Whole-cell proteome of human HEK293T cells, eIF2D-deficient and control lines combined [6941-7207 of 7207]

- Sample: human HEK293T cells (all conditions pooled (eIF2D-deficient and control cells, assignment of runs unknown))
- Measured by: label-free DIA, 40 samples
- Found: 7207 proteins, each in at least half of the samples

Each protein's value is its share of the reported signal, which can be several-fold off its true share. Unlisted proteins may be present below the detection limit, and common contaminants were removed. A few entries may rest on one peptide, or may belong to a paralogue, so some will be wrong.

6941. NOVA2, RNA-binding protein Nova-2 [Q9UNW9] | 1.3 ppm, detected in 32 of 40
6942. EMB, Embigin [Q6PCB8] | 1.3 ppm, detected in 34 of 40
6943. RLIM, E3 ubiquitin-protein ligase RLIM [Q9NVW2] | 1.3 ppm
6944. TTC17, Tetratricopeptide repeat protein 17 [Q96AE7] | 1.3 ppm
6945. GTF2H3, General transcription factor IIH subunit 3 [Q13889] | 1.3 ppm, detected in 39 of 40
6946. POLL, DNA polymerase lambda [Q9UGP5] | 1.3 ppm, detected in 35 of 40
6947. GATA1/GATA2, Erythroid transcription factor [P15976] | 1.3 ppm, detected in 30 of 40
6948. CSPP1, Centrosome and spindle pole-associated protein 1 [Q1MSJ5] | 1.3 ppm, detected in 33 of 40
6949. SYNJ2, Synaptojanin-2 [O15056] | 1.3 ppm, detected in 32 of 40
6950. SVIL, Supervillin [O95425] | 1.3 ppm, detected in 35 of 40
6951. LMTK2, Serine/threonine-protein kinase LMTK2 [Q8IWU2] | 1.3 ppm, detected in 37 of 40
6952. RXRA/RXRB, Retinoic acid receptor RXR-alpha [P19793] | 1.3 ppm, detected in 35 of 40
6953. CCDC71L, Coiled-coil domain-containing protein 71L [Q8N9Z2] | 1.3 ppm, detected in 29 of 40
6954. GPC4, Glypican-4 [O75487] | 1.3 ppm, detected in 23 of 40
6955. TMED3, Transmembrane emp24 domain-containing protein 3 [Q9Y3Q3] | 1.3 ppm, detected in 38 of 40
6956. SIMC1, SUMO-interacting motif-containing protein 1 [Q8NDZ2] | 1.3 ppm
6957. GNAO1, Guanine nucleotide-binding protein G(o) subunit alpha [P09471] | 1.3 ppm, detected in 25 of 40
6958. TMEM161B, Transmembrane protein 161B [Q8NDZ6] | 1.3 ppm, detected in 39 of 40
6959. STK33, Serine/threonine-protein kinase 33 [Q9BYT3] | 1.2 ppm, detected in 37 of 40
6960. WDR24, GATOR2 complex protein WDR24 [Q96S15] | 1.2 ppm, detected in 22 of 40
6961. PABIR2, PABIR family member 2 [Q7Z309] | 1.2 ppm, detected in 24 of 40
6962. CEP72, Centrosomal protein of 72 kDa [Q9P209] | 1.2 ppm
6963. SPATA18, Mitochondria-eating protein [Q8TC71] | 1.2 ppm, detected in 25 of 40
6964. MAP3K21, Mitogen-activated protein kinase kinase kinase 21 [Q5TCX8] | 1.2 ppm, detected in 22 of 40
6965. PPP1R3D, Protein phosphatase 1 regulatory subunit 3D [O95685] | 1.2 ppm, detected in 30 of 40
6966. LSM7, U6 snRNA-associated Sm-like protein LSm7 [Q9UK45] | 1.2 ppm, detected in 32 of 40
6967. TRAF4, TNF receptor-associated factor 4 [Q9BUZ4] | 1.2 ppm, detected in 37 of 40
6968. RELT, Tumor necrosis factor receptor superfamily member 19L [Q969Z4] | 1.2 ppm, detected in 34 of 40
6969. ITGA1, Integrin alpha-1 [P56199] | 1.2 ppm, detected in 36 of 40
6970. LAMB2, Laminin subunit beta-2 [P55268] | 1.2 ppm, detected in 36 of 40
6971. DDX11, ATP-dependent DNA helicase DDX11 [Q96FC9] | 1.2 ppm, detected in 24 of 40
6972. CHCHD5, Coiled-coil-helix-coiled-coil-helix domain-containing protein 5 [Q9BSY4] | 1.2 ppm
6973. GNAI1, Guanine nucleotide-binding protein G(i) subunit alpha-1 [P63096] | 1.2 ppm
6974. ZNF22, Zinc finger protein 22 [P17026] | 1.2 ppm, detected in 39 of 40
6975. PROSER3, Proline and serine-rich protein 3 [Q2NL68] | 1.2 ppm, detected in 28 of 40
6976. COCH, Cochlin [O43405] | 1.2 ppm, detected in 32 of 40
6977. RND3, Rho-related GTP-binding protein RhoE [P61587] | 1.2 ppm, detected in 35 of 40
6978. TLCD1, TLC domain-containing protein 1 [Q96CP7] | 1.2 ppm, detected in 36 of 40
6979. DXO, Decapping and exoribonuclease protein [O77932] | 1.2 ppm, detected in 28 of 40
6980. BDP1, Transcription factor TFIIIB component B'' homolog [A6H8Y1] | 1.2 ppm
6981. AHDC1, Transcription factor Gibbin [Q5TGY3] | 1.2 ppm, detected in 36 of 40
6982. GEN1, Flap endonuclease GEN homolog 1 [Q17RS7] | 1.2 ppm, detected in 23 of 40
6983. PSMG4, Proteasome assembly chaperone 4 [Q5JS54] | 1.2 ppm, detected in 27 of 40
6984. CDR2L, Cerebellar degeneration-related protein 2-like [Q86X02] | 1.2 ppm, detected in 30 of 40
6985. CRLS1, Cardiolipin synthase (CMP-forming) [Q9UJA2] | 1.2 ppm, detected in 24 of 40
6986. TUB, Tubby protein homolog [P50607] | 1.2 ppm, detected in 22 of 40
6987. KLHL42, Kelch-like protein 42 [Q9P2K6] | 1.2 ppm, detected in 32 of 40
6988. ZNF317, Zinc finger protein 317 [Q96PQ6] | 1.1 ppm, detected in 27 of 40
6989. RASSF8, Ras association domain-containing protein 8 [Q8NHQ8] | 1.1 ppm, detected in 34 of 40
6990. CCDC77, Coiled-coil domain-containing protein 77 [Q9BR77] | 1.1 ppm, detected in 39 of 40
6991. PRMT9, Protein arginine N-methyltransferase 9 [Q6P2P2] | 1.1 ppm, detected in 35 of 40
6992. ROR1/ROR2, Inactive tyrosine-protein kinase transmembrane receptor ROR1 [Q01973] | 1.1 ppm, detected in 35 of 40
6993. PODXL2, Podocalyxin-like protein 2 [Q9NZ53] | 1.1 ppm, detected in 33 of 40
6994. PTPN3, Tyrosine-protein phosphatase non-receptor type 3 [P26045] | 1.1 ppm, detected in 36 of 40
6995. COL14A1, Collagen alpha-1(XIV) chain [Q05707] | 1.1 ppm, detected in 21 of 40
6996. ATXN7L3, Ataxin-7-like protein 3 [Q14CW9] | 1.1 ppm, detected in 31 of 40
6997. CDKN2C, Cyclin-dependent kinase 4 inhibitor C [P42773] | 1.1 ppm, detected in 26 of 40
6998. MRPS18A, Large ribosomal subunit protein mL66 [Q9NVS2] | 1.1 ppm, detected in 37 of 40
6999. ZNF608, Zinc finger protein 608 [Q9ULD9] | 1.1 ppm, detected in 34 of 40
7000. CYP2J2, Cytochrome P450 2J2 [P51589] | 1.1 ppm, detected in 39 of 40
7001. RSPRY1, RING finger and SPRY domain-containing protein 1 [Q96DX4] | 1.1 ppm
7002. C7orf25, UPF0415 protein C7orf25 [Q9BPX7] | 1.1 ppm, detected in 33 of 40
7003. BNIP3, BCL2/adenovirus E1B 19 kDa protein-interacting protein 3 [Q12983] | 1.1 ppm, detected in 38 of 40
7004. PPP1R12B, Protein phosphatase 1 regulatory subunit 12B [O60237] | 1.1 ppm, detected in 36 of 40
7005. KIAA0586, Protein TALPID3 [Q9BVV6] | 1.1 ppm, detected in 23 of 40
7006. FBXO33, F-box only protein 33 [Q7Z6M2] | 1.1 ppm, detected in 33 of 40
7007. KBTBD4, Kelch repeat and BTB domain-containing protein 4 [Q9NVX7] | 1.1 ppm, detected in 27 of 40
7008. PRNP, Major prion protein [P04156] | 1.1 ppm, detected in 30 of 40
7009. ALG14, UDP-N-acetylglucosamine transferase subunit ALG14 [Q96F25] | 1.1 ppm, detected in 35 of 40
7010. CYREN, Cell cycle regulator of non-homologous end joining [Q9BWK5] | 1.1 ppm, detected in 21 of 40
7011. EHD2, EH domain-containing protein 2 [Q9NZN4] | 1 ppm, detected in 24 of 40
7012. CENPT, Centromere protein T [Q96BT3] | 1 ppm
7013. DHRS13, Dehydrogenase/reductase SDR family member 13 [Q6UX07] | 1 ppm, detected in 28 of 40
7014. GPRC5C, G-protein coupled receptor family C group 5 member C [Q9NQ84] | 1 ppm, detected in 35 of 40
7015. WEE1, Wee1-like protein kinase [P30291] | 1 ppm, detected in 30 of 40
7016. ABRAXAS1, BRCA1-A complex subunit Abraxas 1 [Q6UWZ7] | 1 ppm, detected in 28 of 40
7017. PJA1, E3 ubiquitin-protein ligase Praja-1 [Q8NG27] | 1 ppm, detected in 37 of 40
7018. NLGN1, Neuroligin-1 [Q8N2Q7] | 1 ppm, detected in 34 of 40
7019. UVSSA, UV-stimulated scaffold protein A [Q2YD98] | 1 ppm, detected in 34 of 40
7020. KCTD2, BTB/POZ domain-containing protein KCTD2 [Q14681] | 1 ppm, detected in 24 of 40
7021. NEU3, Sialidase-3 [Q9UQ49] | 1 ppm, detected in 39 of 40
7022. FZD7/FZD2, Frizzled-7 [O75084] | 1 ppm, detected in 30 of 40
7023. PON2, Serum paraoxonase/arylesterase 2 [Q15165] | 1 ppm, detected in 26 of 40
7024. ZNF185, Zinc finger protein 185 [O15231] | 1 ppm, detected in 35 of 40
7025. LIG4, DNA ligase 4 [P49917] | 1 ppm, detected in 36 of 40
7026. NET1, Neuroepithelial cell-transforming gene 1 protein [Q7Z628] | 1 ppm, detected in 29 of 40
7027. ZNF618, Zinc finger protein 618 [Q5T7W0] | 1 ppm, detected in 30 of 40
7028. ADAM15, Disintegrin and metalloproteinase domain-containing protein 15 [Q13444] | 1 ppm, detected in 37 of 40
7029. DSC2, Desmocollin-2 [Q02487] | 0.99 ppm, detected in 39 of 40
7030. C1orf50, Uncharacterized protein C1orf50 [Q9BV19] | 0.99 ppm, detected in 34 of 40
7031. SLC27A3, Long-chain fatty acid transport protein 3 [Q5K4L6] | 0.98 ppm, detected in 29 of 40
7032. STAT2, Signal transducer and activator of transcription 2 [P52630] | 0.98 ppm, detected in 30 of 40
7033. RMDN2, Regulator of microtubule dynamics protein 2 [Q96LZ7] | 0.98 ppm, detected in 38 of 40
7034. RAB15, Ras-related protein Rab-15 [P59190] | 0.96 ppm, detected in 31 of 40
7035. ALKBH8, tRNA (carboxymethyluridine(34)-5-O)-methyltransferase ALKBH8 [Q96BT7] | 0.95 ppm, detected in 22 of 40
7036. ATP8B2, Phospholipid-transporting ATPase ID [P98198] | 0.94 ppm, detected in 28 of 40
7037. CCDC71, Coiled-coil domain-containing protein 71 [Q8IV32] | 0.94 ppm
7038. PPP1R12C, Protein phosphatase 1 regulatory subunit 12C [Q9BZL4] | 0.94 ppm
7039. GIGYF1, GRB10-interacting GYF protein 1 [O75420] | 0.94 ppm, detected in 36 of 40
7040. HELZ2, 3'-5' exoribonuclease HELZ2 [Q9BYK8] | 0.94 ppm, detected in 31 of 40
7041. FUOM, Fucose mutarotase [A2VDF0] | 0.93 ppm, detected in 22 of 40
7042. UBE2E2, Ubiquitin-conjugating enzyme E2 E2 [Q96LR5] | 0.93 ppm
7043. NCOA7, Nuclear receptor coactivator 7 [Q8NI08] | 0.92 ppm, detected in 35 of 40
7044. ADPRM, Manganese-dependent ADP-ribose/CDP-alcohol diphosphatase [Q3LIE5] | 0.91 ppm, detected in 36 of 40
7045. LXN, Latexin [Q9BS40] | 0.91 ppm, detected in 24 of 40
7046. KLHL21, Kelch-like protein 21 [Q9UJP4] | 0.91 ppm, detected in 24 of 40
7047. CERCAM, Inactive glycosyltransferase 25 family member 3 [Q5T4B2] | 0.91 ppm, detected in 27 of 40
7048. ZNF184, Zinc finger protein 184 [Q99676] | 0.9 ppm, detected in 37 of 40
7049. MAPT, Microtubule-associated protein tau [P10636] | 0.9 ppm, detected in 37 of 40
7050. EGFR, Epidermal growth factor receptor [P00533] | 0.9 ppm
7051. SLC35A1, CMP-sialic acid transporter [P78382] | 0.89 ppm, detected in 38 of 40
7052. DCLRE1B, 5' exonuclease Apollo [Q9H816] | 0.88 ppm, detected in 31 of 40
7053. SORBS3, Vinexin [O60504] | 0.88 ppm, detected in 27 of 40
7054. SHROOM1, Protein Shroom1 [Q2M3G4] | 0.88 ppm, detected in 33 of 40
7055. TMEM120A, Transmembrane protein 120A [Q9BXJ8] | 0.88 ppm, detected in 28 of 40
7056. ATP13A3, Polyamine-transporting ATPase 13A3 [Q9H7F0] | 0.87 ppm, detected in 35 of 40
7057. SLC4A4, Electrogenic sodium bicarbonate cotransporter 1 [Q9Y6R1] | 0.87 ppm, detected in 22 of 40
7058. ZNF865, Zinc finger protein 865 [P0CJ78] | 0.87 ppm, detected in 28 of 40
7059. MED21, Mediator of RNA polymerase II transcription subunit 21 [Q13503] | 0.86 ppm, detected in 23 of 40
7060. ZNF780A, Zinc finger protein 780A [O75290] | 0.86 ppm, detected in 36 of 40
7061. PKNOX1, Homeobox protein PKNOX1 [P55347] | 0.86 ppm, detected in 25 of 40
7062. ZBTB5, Zinc finger and BTB domain-containing protein 5 [O15062] | 0.86 ppm, detected in 39 of 40
7063. C16orf87, UPF0547 protein C16orf87 [Q6PH81] | 0.85 ppm, detected in 37 of 40
7064. MCC, Colorectal mutant cancer protein [P23508] | 0.84 ppm, detected in 31 of 40
7065. TRIM44, Tripartite motif-containing protein 44 [Q96DX7] | 0.84 ppm, detected in 34 of 40
7066. CCDC90B, Coiled-coil domain-containing protein 90B, mitochondrial [Q9GZT6] | 0.83 ppm, detected in 30 of 40
7067. IFI30, Gamma-interferon-inducible lysosomal thiol reductase [P13284] | 0.83 ppm, detected in 36 of 40
7068. RYBP, RING1 and YY1-binding protein [Q8N488] | 0.83 ppm
7069. G6PC3, Glucose-6-phosphatase 3 [Q9BUM1] | 0.82 ppm, detected in 24 of 40
7070. HES1, Transcription factor HES-1 [Q14469] | 0.82 ppm, detected in 31 of 40
7071. CNRIP1, CB1 cannabinoid receptor-interacting protein 1 [Q96F85] | 0.81 ppm, detected in 36 of 40
7072. KLF5, Krueppel-like factor 5 [Q13887] | 0.81 ppm, detected in 29 of 40
7073. KCMF1, E3 ubiquitin-protein ligase KCMF1 [Q9P0J7] | 0.81 ppm, detected in 38 of 40
7074. BORCS8, BLOC-1-related complex subunit 8 [Q96FH0] | 0.8 ppm, detected in 35 of 40
7075. PAN2, PAN2-PAN3 deadenylation complex catalytic subunit PAN2 [Q504Q3] | 0.79 ppm, detected in 33 of 40
7076. UBIAD1, UbiA prenyltransferase domain-containing protein 1 [Q9Y5Z9] | 0.79 ppm, detected in 29 of 40
7077. NUBP1, Cytosolic Fe-S cluster assembly factor NUBP1 [P53384] | 0.79 ppm, detected in 32 of 40
7078. NDST2, Bifunctional heparan sulfate N-deacetylase/N-sulfotransferase 2 [P52849] | 0.79 ppm, detected in 39 of 40
7079. ABCG2, Broad substrate specificity ATP-binding cassette transporter ABCG2 [Q9UNQ0] | 0.78 ppm, detected in 23 of 40
7080. ZNFX1, NFX1-type zinc finger-containing protein 1 [Q9P2E3] | 0.78 ppm, detected in 25 of 40
7081. ENPP5, Ectonucleotide pyrophosphatase/phosphodiesterase family member 5 [Q9UJA9] | 0.78 ppm, detected in 25 of 40
7082. TTC39B, Tetratricopeptide repeat protein 39B [Q5VTQ0] | 0.77 ppm, detected in 26 of 40
7083. PLCB1, 1-phosphatidylinositol 4,5-bisphosphate phosphodiesterase beta-1 [Q9NQ66] | 0.76 ppm
7084. PIK3AP1, Phosphoinositide 3-kinase adapter protein 1 [Q6ZUJ8] | 0.76 ppm, detected in 28 of 40
7085. ZNF696, Zinc finger protein 696 [Q9H7X3] | 0.76 ppm, detected in 39 of 40
7086. PRKAG2, 5'-AMP-activated protein kinase subunit gamma-2 [Q9UGJ0] | 0.75 ppm, detected in 27 of 40
7087. NMU, Neuromedin-U [P48645] | 0.75 ppm
7088. STARD10, START domain-containing protein 10 [Q9Y365] | 0.75 ppm, detected in 26 of 40
7089. TESC, Calcineurin B homologous protein 3 [Q96BS2] | 0.75 ppm, detected in 22 of 40
7090. ATP11B, Phospholipid-transporting ATPase IF [Q9Y2G3] | 0.74 ppm, detected in 22 of 40
7091. JAG2, Protein jagged-2 [Q9Y219] | 0.74 ppm, detected in 27 of 40
7092. SLC22A5, Organic cation/carnitine transporter 2 [O76082] | 0.74 ppm, detected in 27 of 40
7093. ODC1, Ornithine decarboxylase [P11926] | 0.74 ppm, detected in 36 of 40
7094. EPHX4, Epoxide hydrolase 4 [Q8IUS5] | 0.74 ppm, detected in 27 of 40
7095. COA5, Cytochrome c oxidase assembly factor 5 [Q86WW8] | 0.74 ppm, detected in 20 of 40
7096. TMEM163, Transmembrane protein 163 [Q8TC26] | 0.73 ppm, detected in 28 of 40
7097. SLC36A4, Neutral amino acid uniporter 4 [Q6YBV0] | 0.73 ppm, detected in 22 of 40
7098. MAF1, Repressor of RNA polymerase III transcription MAF1 homolog [Q9H063] | 0.72 ppm, detected in 31 of 40
7099. TPCN1, Two pore channel protein 1 [Q9ULQ1] | 0.72 ppm, detected in 37 of 40
7100. TTC8, Tetratricopeptide repeat protein 8 [Q8TAM2] | 0.72 ppm, detected in 39 of 40
7101. FOXF2, Forkhead box protein F2 [Q12947] | 0.71 ppm, detected in 21 of 40
7102. POM121C, Nuclear envelope pore membrane protein POM 121C [A8CG34] | 0.71 ppm, detected in 27 of 40
7103. CCNF, Cyclin-F [P41002] | 0.71 ppm, detected in 32 of 40
7104. ARMC5, Armadillo repeat-containing protein 5 [Q96C12] | 0.71 ppm, detected in 27 of 40
7105. SEMA4C, Semaphorin-4C [Q9C0C4] | 0.71 ppm, detected in 29 of 40
7106. FKBP1B, Peptidyl-prolyl cis-trans isomerase FKBP1B [P68106] | 0.7 ppm, detected in 21 of 40
7107. KIAA1586, E3 SUMO-protein ligase KIAA1586 [Q9HCI6] | 0.69 ppm, detected in 20 of 40
7108. TAF1C, TATA box-binding protein-associated factor RNA polymerase I subunit C [Q15572] | 0.68 ppm, detected in 21 of 40
7109. TSPAN14, Tetraspanin-14 [Q8NG11] | 0.67 ppm, detected in 32 of 40
7110. SLC16A2, Monocarboxylate transporter 8 [P36021] | 0.66 ppm, detected in 31 of 40
7111. ELOVL6, Very long chain fatty acid elongase 6 [Q9H5J4] | 0.65 ppm, detected in 33 of 40
7112. ST3GAL4, CMP-N-acetylneuraminate-beta-galactosamide-alpha-2,3-sialyltransferase 4 [Q11206] | 0.64 ppm, detected in 31 of 40
7113. TANC2, Protein TANC2 [Q9HCD6] | 0.64 ppm, detected in 34 of 40
7114. PIAS3, E3 SUMO-protein ligase PIAS3 [Q9Y6X2] | 0.64 ppm, detected in 30 of 40
7115. FBXO5, F-box only protein 5 [Q9UKT4] | 0.64 ppm, detected in 30 of 40
7116. NAT1, Arylamine N-acetyltransferase 1 [P18440] | 0.63 ppm, detected in 31 of 40
7117. NEO1, Neogenin [Q92859] | 0.63 ppm, detected in 36 of 40
7118. MOB3A, MOB kinase activator 3A [Q96BX8] | 0.63 ppm, detected in 23 of 40
7119. RTKN2, Rhotekin-2 [Q8IZC4] | 0.62 ppm, detected in 25 of 40
7120. SLC6A11, Sodium- and chloride-dependent GABA transporter 3 [P48066] | 0.62 ppm, detected in 39 of 40
7121. ZNF724/ZNF273, Zinc finger protein 724 [A8MTY0] | 0.61 ppm, detected in 26 of 40
7122. TTC3, E3 ubiquitin-protein ligase TTC3 [P53804] | 0.61 ppm, detected in 24 of 40
7123. SYNE3, Nesprin-3 [Q6ZMZ3] | 0.61 ppm, detected in 27 of 40
7124. ELF2, ETS-related transcription factor Elf-2 [Q15723] | 0.59 ppm, detected in 24 of 40
7125. GTPBP2, GTP-binding protein 2 [Q9BX10] | 0.59 ppm, detected in 24 of 40
7126. ABCD4, Lysosomal cobalamin transporter ABCD4 [O14678] | 0.59 ppm, detected in 38 of 40
7127. RAB11FIP2, Rab11 family-interacting protein 2 [Q7L804] | 0.59 ppm, detected in 30 of 40
7128. SIX5, Homeobox protein SIX5 [Q8N196] | 0.58 ppm
7129. NAPB, Beta-soluble NSF attachment protein [Q9H115] | 0.58 ppm, detected in 32 of 40
7130. IRS2, Insulin receptor substrate 2 [Q9Y4H2] | 0.58 ppm, detected in 32 of 40
7131. ZNF3, Zinc finger protein 3 [P17036] | 0.57 ppm, detected in 33 of 40
7132. CEP85L, Centrosomal protein of 85 kDa-like [Q5SZL2] | 0.57 ppm, detected in 35 of 40
7133. DCAF15, DDB1- and CUL4-associated factor 15 [Q66K64] | 0.57 ppm, detected in 25 of 40
7134. KATNBL1, KATNB1-like protein 1 [Q9H079] | 0.56 ppm, detected in 21 of 40
7135. SIVA1, Apoptosis regulatory protein Siva [O15304] | 0.56 ppm, detected in 20 of 40
7136. LAMTOR5, Ragulator complex protein LAMTOR5 [O43504] | 0.55 ppm, detected in 38 of 40
7137. ACYP2, Acylphosphatase-2 [P14621] | 0.54 ppm, detected in 26 of 40
7138. PRICKLE3, Prickle planar cell polarity protein 3 [O43900] | 0.52 ppm, detected in 30 of 40
7139. GABARAP, Gamma-aminobutyric acid receptor-associated protein [O95166] | 0.52 ppm, detected in 27 of 40
7140. PLXDC2, Plexin domain-containing protein 2 [Q6UX71] | 0.52 ppm, detected in 33 of 40
7141. BACH1, Transcription regulator protein BACH1 [O14867] | 0.52 ppm, detected in 39 of 40
7142. PCDH10, Protocadherin-10 [Q9P2E7] | 0.51 ppm, detected in 30 of 40
7143. EMX1, Homeobox protein EMX1 [Q04741] | 0.5 ppm, detected in 33 of 40
7144. ZNF787, Zinc finger protein 787 [Q6DD87] | 0.5 ppm, detected in 39 of 40
7145. EIF4EBP2, Eukaryotic translation initiation factor 4E-binding protein 2 [Q13542] | 0.5 ppm, detected in 37 of 40
7146. SEZ6L2, Seizure 6-like protein 2 [Q6UXD5] | 0.5 ppm, detected in 32 of 40
7147. TTC14, Tetratricopeptide repeat protein 14 [Q96N46] | 0.5 ppm, detected in 29 of 40
7148. MYNN, Myoneurin [Q9NPC7] | 0.49 ppm, detected in 32 of 40
7149. SCML1, Sex comb on midleg-like protein 1 [Q9UN30] | 0.49 ppm, detected in 33 of 40
7150. NRBF2, Nuclear receptor-binding factor 2 [Q96F24] | 0.47 ppm, detected in 35 of 40
7151. RPS6KA4, Ribosomal protein S6 kinase alpha-4 [O75676] | 0.46 ppm, detected in 28 of 40
7152. C6orf89, Bombesin receptor-activated protein C6orf89 [Q6UWU4] | 0.46 ppm, detected in 21 of 40
7153. PPDPF, Pancreatic progenitor cell differentiation and proliferation factor [Q9H3Y8] | 0.46 ppm, detected in 26 of 40
7154. SREK1IP1, Protein SREK1IP1 [Q8N9Q2] | 0.45 ppm, detected in 34 of 40
7155. TMEM175, Endosomal/lysosomal proton channel TMEM175 [Q9BSA9] | 0.44 ppm, detected in 37 of 40
7156. ZNF816/ZNF813, Zinc finger protein 816 [Q0VGE8] | 0.42 ppm, detected in 22 of 40
7157. NGEF, Ephexin-1 [Q8N5V2] | 0.42 ppm, detected in 37 of 40
7158. NHSL1, NHS-like protein 1 [Q5SYE7] | 0.41 ppm, detected in 21 of 40
7159. BCL11A, BCL11 transcription factor A [Q9H165] | 0.41 ppm, detected in 31 of 40
7160. SPRY2, Protein sprouty homolog 2 [O43597] | 0.39 ppm, detected in 28 of 40
7161. PTP4A1, Protein tyrosine phosphatase type IVA 1 [Q93096] | 0.37 ppm, detected in 39 of 40
7162. NBPF19/NBPF26/NBPF20/…, NBPF family member NBPF19 [A0A087WUL8] | 0.37 ppm, detected in 35 of 40
7163. ZDBF2, DBF4-type zinc finger-containing protein 2 [Q9HCK1] | 0.37 ppm, detected in 31 of 40
7164. CNKSR2, Connector enhancer of kinase suppressor of ras 2 [Q8WXI2] | 0.37 ppm, detected in 21 of 40
7165. PHLDA3, Pleckstrin homology-like domain family A member 3 [Q9Y5J5] | 0.36 ppm, detected in 23 of 40
7166. LDHC, L-lactate dehydrogenase C chain [P07864] | 0.36 ppm, detected in 21 of 40
7167. ZDHHC21, Palmitoyltransferase ZDHHC21 [Q8IVQ6] | 0.35 ppm, detected in 28 of 40
7168. LRRC1, Leucine-rich repeat-containing protein 1 [Q9BTT6] | 0.34 ppm, detected in 24 of 40
7169. TMCO6, Transmembrane and coiled-coil domain-containing protein 6 [Q96DC7] | 0.34 ppm, detected in 27 of 40
7170. FAM110B, Protein FAM110B [Q8TC76] | 0.32 ppm, detected in 25 of 40
7171. HMGN2/HMGN3, Non-histone chromosomal protein HMG-17 [P05204] | 0.31 ppm, detected in 34 of 40
7172. KAT6B, Histone acetyltransferase KAT6B [Q8WYB5] | 0.31 ppm, detected in 29 of 40
7173. FAM193B, Protein FAM193B [Q96PV7] | 0.3 ppm, detected in 23 of 40
7174. RASSF2, Ras association domain-containing protein 2 [P50749] | 0.3 ppm, detected in 21 of 40
7175. FOXD2, Forkhead box protein D2 [O60548] | 0.29 ppm, detected in 29 of 40
7176. PPRC1, Peroxisome proliferator-activated receptor gamma coactivator-related protein 1 [Q5VV67] | 0.28 ppm, detected in 30 of 40
7177. SH3PXD2A, SH3 and PX domain-containing protein 2A [Q5TCZ1] | 0.28 ppm, detected in 23 of 40
7178. EYA2, Protein phosphatase EYA2 [O00167] | 0.28 ppm, detected in 30 of 40
7179. KIZ, Centrosomal protein kizuna [Q2M2Z5] | 0.27 ppm, detected in 24 of 40
7180. PMS2CL, Protein PMS2CL [Q68D20] | 0.27 ppm, detected in 30 of 40
7181. GPRASP3, G protein-coupled receptor associated sorting protein 3 [Q6PI77] | 0.26 ppm, detected in 24 of 40
7182. CRIP2, Cysteine-rich protein 2 [P52943] | 0.25 ppm, detected in 24 of 40
7183. EGFL7, Epidermal growth factor-like protein 7 [Q9UHF1] | 0.24 ppm, detected in 22 of 40
7184. RBL2, Retinoblastoma-like protein 2 [Q08999] | 0.23 ppm, detected in 22 of 40
7185. MEF2A/MEF2D, Myocyte-specific enhancer factor 2A [Q02078] | 0.22 ppm, detected in 25 of 40
7186. SALL3, Sal-like protein 3 [Q9BXA9] | 0.21 ppm, detected in 20 of 40
7187. SBNO2, Protein strawberry notch homolog 2 [Q9Y2G9] | 0.21 ppm, detected in 37 of 40
7188. HERPUD1, Homocysteine-responsive endoplasmic reticulum-resident ubiquitin-like domain member 1 protein [Q15011] | 0.2 ppm, detected in 27 of 40
7189. SLC29A2, Equilibrative nucleoside transporter 2 [Q14542] | 0.2 ppm, detected in 23 of 40
7190. TMEM14DP/TMEM14B, Transmembrane protein 14DP [A8MWL7] | 0.19 ppm, detected in 24 of 40
7191. TMCC1, Transmembrane and coiled-coil domains protein 1 [O94876] | 0.18 ppm, detected in 20 of 40
7192. CRELD1, Protein disulfide isomerase CRELD1 [Q96HD1] | 0.18 ppm, detected in 28 of 40
7193. CCND2, G1/S-specific cyclin-D2 [P30279] | 0.17 ppm, detected in 27 of 40
7194. MT2A/MT1E/MT1G/…, Metallothionein-2 [P02795] | 0.17 ppm, detected in 28 of 40
7195. CAMKMT, Calmodulin-lysine N-methyltransferase [Q7Z624] | 0.17 ppm, detected in 23 of 40
7196. SLX4IP, Protein SLX4IP [Q5VYV7] | 0.16 ppm, detected in 27 of 40
7197. FCHSD1, F-BAR and double SH3 domains protein 1 [Q86WN1] | 0.16 ppm, detected in 23 of 40
7198. RFWD3, E3 ubiquitin-protein ligase RFWD3 [Q6PCD5] | 0.16 ppm, detected in 20 of 40
7199. GRAMD4, GRAM domain-containing protein 4 [Q6IC98] | 0.15 ppm, detected in 22 of 40
7200. SMIM13, Small integral membrane protein 13 [P0DJ93] | 0.15 ppm, detected in 22 of 40
7201. BTBD1, BTB/POZ domain-containing protein 1 [Q9H0C5] | 0.15 ppm, detected in 23 of 40
7202. SERGEF, Secretion-regulating guanine nucleotide exchange factor [Q9UGK8] | 0.14 ppm, detected in 21 of 40
7203. SH3BP5L, SH3 domain-binding protein 5-like [Q7L8J4] | 0.13 ppm, detected in 22 of 40
7204. FOXJ2, Forkhead box protein J2 [Q9P0K8] | 0.13 ppm, detected in 23 of 40
7205. FAM241A, Uncharacterized protein FAM241A [Q8N8J7] | 0.12 ppm, detected in 22 of 40
7206. AKAP5, A-kinase anchor protein 5 [P24588] | 0.1 ppm, detected in 21 of 40
7207. C18orf21, UPF0711 protein C18orf21 [Q32NC0] | 0.083 ppm, detected in 20 of 40